# rpsA (30S ribosomal protein S1) in Citrobacter rodentium

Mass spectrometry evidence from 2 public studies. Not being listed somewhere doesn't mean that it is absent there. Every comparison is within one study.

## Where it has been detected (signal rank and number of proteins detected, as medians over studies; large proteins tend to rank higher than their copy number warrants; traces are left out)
colon epithelium (Mus musculus with Citrobacter rodentium)  rank 2200 of 6300 (1 study)

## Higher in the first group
wild-type C. rodentium-attached cells (6 dpi) vs uninfected [EpCAM+ colonic epithelial cells sorted from distal colon of C57BL/6 mice]: 24-fold (n=3)
CRM12 C. rodentium-attached cells (6 dpi) vs uninfected [EpCAM+ colonic epithelial cells sorted from distal colon of C57BL/6 mice]: 8.3-fold (n=3)
C. rodentium-attached vs non-attached cells, wild-type infection at 6 dpi [EpCAM+ colonic epithelial cells sorted from distal colon of C57BL/6 mice]: 11-fold (n=3)
C. rodentium-attached vs non-attached cells, CRM12 infection at 6 dpi [EpCAM+ colonic epithelial cells sorted from distal colon of C57BL/6 mice]: 4.1-fold (n=3)